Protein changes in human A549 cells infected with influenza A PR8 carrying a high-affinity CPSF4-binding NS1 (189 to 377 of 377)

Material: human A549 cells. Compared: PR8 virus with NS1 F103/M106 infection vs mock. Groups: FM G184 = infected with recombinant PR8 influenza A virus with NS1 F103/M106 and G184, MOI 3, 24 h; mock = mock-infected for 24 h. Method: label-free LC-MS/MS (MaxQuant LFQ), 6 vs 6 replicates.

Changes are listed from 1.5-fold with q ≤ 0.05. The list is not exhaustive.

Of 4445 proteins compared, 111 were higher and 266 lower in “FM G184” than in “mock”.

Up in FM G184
Selenoprotein H (SELENOH) | 1.5-fold
Tumor protein D52 (TPD52) | 1.5-fold
Cytochrome b5 (CYB5A) | 1.5-fold
ATP synthase peripheral stalk subunit F6, mitochondrial (ATP5PF) | 1.5-fold
Ceramide synthase 2 (CERS2) | 1.5-fold
ATP synthase mitochondrial F1 complex assembly factor 1 (ATPAF1) | 1.5-fold
Mesencephalic astrocyte-derived neurotrophic factor (MANF) | 1.5-fold
Elongation factor Tu, mitochondrial (TUFM) | 1.5-fold
Lysosomal alpha-mannosidase (MAN2B1) | 1.5-fold
BolA-like protein 2 (BOLA2) | 1.5-fold
Galactose mutarotase (GALM) | 1.5-fold
NADH dehydrogenase [ubiquinone] 1 alpha subcomplex subunit 7 (NDUFA7) | 1.5-fold
Caveolin-2 (CAV2) | 1.5-fold
Mitochondrial intermembrane space import and assembly protein 40 (CHCHD4) | 1.5-fold
Protein canopy homolog 2 (CNPY2) | 1.5-fold
Actin-related protein 2/3 complex subunit 1A (ARPC1A) | 1.5-fold
Macrophage-capping protein (CAPG) | 1.5-fold

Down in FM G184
Uridine-cytidine kinase 2 (UCK2) | 2-fold
Serine/threonine-protein phosphatase 2A 65 kDa regulatory subunit A beta isoform (PPP2R1B) | 2-fold
Aurora kinase B (AURKB) | 2-fold
Protein IWS1 homolog (IWS1) | 2-fold
Transcription termination factor 3, mitochondrial (MTERF3) | 2-fold
Ankyrin repeat domain-containing protein 17 (ANKRD17) | 2-fold
SH3KBP1-binding protein 1 (SHKBP1) | 2-fold
Bromodomain-containing protein 2 (BRD2) | 2-fold
Mitochondrial import inner membrane translocase subunit Tim23 (TIMM23) | 2-fold
Fanconi anemia group I protein (FANCI) | 2-fold
Zinc finger CCCH domain-containing protein 14 (ZC3H14) | 2-fold
Coiled-coil-helix-coiled-coil-helix domain-containing protein 2 (CHCHD2) | 2-fold
Pre-mRNA-splicing factor SYF1 (XAB2) | 1.9-fold
Zinc finger protein 687 (ZNF687) | 1.9-fold
Amyloid-beta precursor protein (APP) | 1.9-fold
Small subunit processome component 20 homolog (UTP20) | 1.9-fold
Protein mono-ADP-ribosyltransferase PARP14 (PARP14) | 1.9-fold
Ribosome biogenesis protein BMS1 homolog (BMS1) | 1.9-fold
3'-5' exoribonuclease 1 (ERI1) | 1.9-fold
Probable U3 small nucleolar RNA-associated protein 11 (UTP11) | 1.9-fold
Pumilio homolog 1 (PUM1) | 1.9-fold
FAST kinase domain-containing protein 2, mitochondrial (FASTKD2) | 1.9-fold
Vacuolar fusion protein CCZ1 homolog (CCZ1/CCZ1B) | 1.9-fold
Neurobeachin-like protein 2 (NBEAL2) | 1.9-fold
Splicing factor, suppressor of white-apricot homolog (SFSWAP) | 1.9-fold
Roundabout homolog 1 (ROBO1) | 1.9-fold
Nucleolar complex protein 4 homolog (NOC4L) | 1.9-fold
Guanine nucleotide-binding protein-like 3-like protein (GNL3L) | 1.8-fold
Dual specificity protein kinase TTK (TTK) | 1.8-fold
Mitotic checkpoint serine/threonine-protein kinase BUB1 beta (BUB1B) | 1.8-fold
Isopentenyl-diphosphate Delta-isomerase 1 (IDI1) | 1.8-fold
Plasminogen activator inhibitor 1 (SERPINE1) | 1.8-fold
Protein strawberry notch homolog 1 (SBNO1) | 1.8-fold
Tetratricopeptide repeat protein 17 (TTC17) | 1.8-fold
Ubiquitin-conjugating enzyme E2 S (UBE2S) | 1.8-fold
Thioredoxin domain-containing protein 9 (TXNDC9) | 1.8-fold
Testis-specific Y-encoded-like protein 5 (TSPYL5) | 1.8-fold
UDP-glucuronosyltransferase 1A9 (UGT1A9/UGT1A10/UGT1A8) | 1.8-fold
Poly [ADP-ribose] polymerase 2 (PARP2) | 1.8-fold
Probable ATP-dependent RNA helicase DHX37 (DHX37) | 1.8-fold
Growth hormone-inducible transmembrane protein (GHITM) | 1.8-fold
Protein timeless homolog (TIMELESS) | 1.8-fold
Syntaxin-binding protein 4 (STXBP4) | 1.8-fold
Fibronectin type III domain-containing protein 3B (FNDC3B) | 1.8-fold
KH domain-containing RNA-binding protein QKI (QKI) | 1.8-fold
Leucine-rich repeat-containing protein 41 (LRRC41) | 1.8-fold
Casein kinase I isoform delta (CSNK1D) | 1.8-fold
Iron-responsive element-binding protein 2 (IREB2) | 1.8-fold
Lysosomal acid lipase/cholesteryl ester hydrolase (LIPA) | 1.8-fold
Protein Spindly (SPDL1) | 1.8-fold
Pre-mRNA-processing factor 17 (CDC40) | 1.8-fold
Y-box-binding protein 3 (YBX3) | 1.8-fold
Alpha-galactosidase A (GLA) | 1.8-fold
Mitofusin-2 (MFN2) | 1.8-fold
Transcription factor MafG (MAFG) | 1.8-fold
Nucleolar protein 9 (NOP9) | 1.8-fold
PCNA-associated factor (PCLAF) | 1.7-fold
Protein Red (IK) | 1.7-fold
Gem-associated protein 6 (GEMIN6) | 1.7-fold
S-adenosyl-L-methionine-dependent tRNA 4-demethylwyosine synthase TYW1 (TYW1) | 1.7-fold
Glutamine-dependent NAD(+) synthetase (NADSYN1) | 1.7-fold
Microtubule-associated tumor suppressor 1 (MTUS1) | 1.7-fold
Xaa-Pro aminopeptidase 3 (XPNPEP3) | 1.7-fold
Syntenin-1 (SDCBP) | 1.7-fold
Nitric oxide synthase-interacting protein (NOSIP) | 1.7-fold
Splicing regulator SDE2 (SDE2) | 1.7-fold
Spartin (SPART) | 1.7-fold
U3 small nucleolar RNA-associated protein NOL7 (NOL7) | 1.7-fold
Pseudouridylate synthase TRUB2, mitochondrial (TRUB2) | 1.7-fold
Lysine-specific histone demethylase 1A (KDM1A) | 1.7-fold
PHD finger protein 14 (PHF14) | 1.7-fold
Histone-lysine N-methyltransferase EHMT1 (EHMT1) | 1.7-fold
Nucleolar MIF4G domain-containing protein 1 (NOM1) | 1.7-fold
SHC SH2 domain-binding protein 1 (SHCBP1) | 1.7-fold
Trans-Golgi network integral membrane protein 2 (TGOLN2) | 1.7-fold
Torsin-3A (TOR3A) | 1.7-fold
A-kinase anchor protein 13 (AKAP13) | 1.7-fold
Basigin (BSG) | 1.7-fold
Alpha-1,6-mannosyl-glycoprotein 2-beta-N-acetylglucosaminyltransferase (MGAT2) | 1.7-fold
Replication termination factor 2 (RTF2) | 1.7-fold
Nucleoporin NUP188 (NUP188) | 1.7-fold
DNA topoisomerase 2-alpha (TOP2A) | 1.7-fold
Uncharacterized protein C11orf98 (C11orf98) | 1.7-fold
Nuclear receptor-binding protein (NRBP1) | 1.7-fold
Cytoskeleton-associated protein 2 (CKAP2) | 1.7-fold
ATP synthase F(0) complex subunit j, mitochondrial (ATP5MJ) | 1.7-fold
Transferrin receptor protein 1 (TFRC) | 1.7-fold
SAP30-binding protein (SAP30BP) | 1.7-fold
Nucleolar protein 6 (NOL6) | 1.7-fold
Histone acetyltransferase KAT7 (KAT7) | 1.7-fold
28S rRNA (uridine-N(3))-methyltransferase (SPOUT1) | 1.7-fold
SWI/SNF-related matrix-associated actin-dependent regulator of chromatin subfamily A-like protein 1 (SMARCAL1) | 1.7-fold
Mitochondrial ribonuclease P catalytic subunit (PRORP) | 1.7-fold
Ubiquitin-conjugating enzyme E2 G1 (UBE2G1) | 1.6-fold
ATP-dependent RNA helicase DDX51 (DDX51) | 1.6-fold
Transcriptional regulator QRICH1 (QRICH1) | 1.6-fold
Small EDRK-rich factor 2 (SERF2) | 1.6-fold
Crooked neck-like protein 1 (CRNKL1) | 1.6-fold
Bystin (BYSL) | 1.6-fold
Polypeptide N-acetylgalactosaminyltransferase 10 (GALNT10) | 1.6-fold
G-rich sequence factor 1 (GRSF1) | 1.6-fold
Specifically androgen-regulated gene protein (SARG) | 1.6-fold
Procollagen-lysine,2-oxoglutarate 5-dioxygenase 1 (PLOD1) | 1.6-fold
Casein kinase I isoform alpha (CSNK1A1) | 1.6-fold
Bactericidal permeability-increasing protein (BPI) | 1.6-fold
Cytosolic iron-sulfur assembly component 3 (CIAO3) | 1.6-fold
Tetratricopeptide repeat protein 4 (TTC4) | 1.6-fold
Nuclear receptor corepressor 2 (NCOR2) | 1.6-fold
Cyclin-dependent kinase 9 (CDK9) | 1.6-fold
Interferon regulatory factor 2-binding protein 2 (IRF2BP2) | 1.6-fold
Golgi SNAP receptor complex member 2 (GOSR2) | 1.6-fold
Iron-sulfur cluster assembly 2 homolog, mitochondrial (ISCA2) | 1.6-fold
Autophagy-related protein 16-1 (ATG16L1) | 1.6-fold
Zinc finger protein 830 (ZNF830) | 1.6-fold
WD40 repeat-containing protein SMU1 (SMU1) | 1.6-fold
WD repeat-containing protein 74 (WDR74) | 1.6-fold
Ataxin-10 (ATXN10) | 1.6-fold
Discoidin, CUB and LCCL domain-containing protein 2 (DCBLD2) | 1.6-fold
DDB1- and CUL4-associated factor 7 (DCAF7) | 1.6-fold
YY1-associated factor 2 (YAF2) | 1.6-fold
R-spondin-3 (RSPO3) | 1.6-fold
Neuroplastin (NPTN) | 1.6-fold
Kinesin-like protein KIFC3 (KIFC3) | 1.6-fold
ATP-dependent RNA helicase DDX55 (DDX55) | 1.6-fold
Ribosomal RNA small subunit methyltransferase NEP1 (EMG1) | 1.6-fold
Receptor expression-enhancing protein 3 (REEP3) | 1.6-fold
Golgi to ER traffic protein 4 homolog (GET4) | 1.6-fold
RNA helicase aquarius (AQR) | 1.6-fold
2-oxoisovalerate dehydrogenase subunit alpha, mitochondrial (BCKDHA) | 1.6-fold
Ankyrin repeat and KH domain-containing protein 1 (ANKHD1) | 1.6-fold
ESF1 homolog (ESF1) | 1.6-fold
Erbin (ERBIN) | 1.6-fold
Proteasome assembly chaperone 2 (PSMG2) | 1.6-fold
Protein pelota homolog (PELO) | 1.6-fold
Mitogen-activated protein kinase 14 (MAPK14) | 1.6-fold
RNA-binding protein with multiple splicing (RBPMS) | 1.6-fold
Mediator of RNA polymerase II transcription subunit 25 (MED25) | 1.6-fold
A-kinase anchor protein 9 (AKAP9) | 1.6-fold
Trafficking protein particle complex subunit 4 (TRAPPC4) | 1.6-fold
Protein FAM83H (FAM83H) | 1.6-fold
Lysine-specific demethylase 2A (KDM2A) | 1.6-fold
U3 small nucleolar RNA-associated protein 18 homolog (UTP18) | 1.6-fold
Transportin-2 (TNPO2) | 1.6-fold
Solute carrier family 12 member 2 (SLC12A2) | 1.6-fold
BLOC-2 complex member HPS3 (HPS3) | 1.5-fold
Ubiquitin-like protein 5 (UBL5) | 1.5-fold
Zinc phosphodiesterase ELAC protein 2 (ELAC2) | 1.5-fold
Checkpoint protein HUS1 (HUS1) | 1.5-fold
Protein mono-ADP-ribosyltransferase PARP4 (PARP4) | 1.5-fold
Cyclin-dependent kinase 6 (CDK6) | 1.5-fold
Pumilio homolog 3 (PUM3) | 1.5-fold
Pre-mRNA-processing-splicing factor 8 (PRPF8) | 1.5-fold
Exocyst complex component 6 (EXOC6) | 1.5-fold
Plasma alpha-L-fucosidase (FUCA2) | 1.5-fold
Lanosterol 14-alpha demethylase (CYP51A1) | 1.5-fold
Ubiquitin carboxyl-terminal hydrolase 3 (USP3) | 1.5-fold
Peroxisomal bifunctional enzyme (EHHADH) | 1.5-fold
Cyclin-dependent kinase 11B (CDK11B) | 1.5-fold
SWI/SNF-related matrix-associated actin-dependent regulator of chromatin subfamily D member 1 (SMARCD1) | 1.5-fold
Kinesin-like protein KIF23 (KIF23) | 1.5-fold
Vascular endothelial zinc finger 1 (VEZF1) | 1.5-fold
Carboxypeptidase D (CPD) | 1.5-fold
HAUS augmin-like complex subunit 6 (HAUS6) | 1.5-fold
Mitochondrial import inner membrane translocase subunit Tim13 (TIMM13) | 1.5-fold
Phosphatidylinositol 4-kinase type 2-alpha (PI4K2A) | 1.5-fold
Cyclin-dependent kinase 7 (CDK7) | 1.5-fold
Programmed cell death protein 2-like (PDCD2L) | 1.5-fold
Golgin subfamily A member 2 (GOLGA2) | 1.5-fold
DNA-directed RNA polymerase II subunit RPB11-b2 (POLR2J3/POLR2J) | 1.5-fold
Growth factor receptor-bound protein 2 (GRB2) | 1.5-fold
tRNA-dihydrouridine(20) synthase [NAD(P)+]-like (DUS2) | 1.5-fold
Endonuclease domain-containing 1 protein (ENDOD1) | 1.5-fold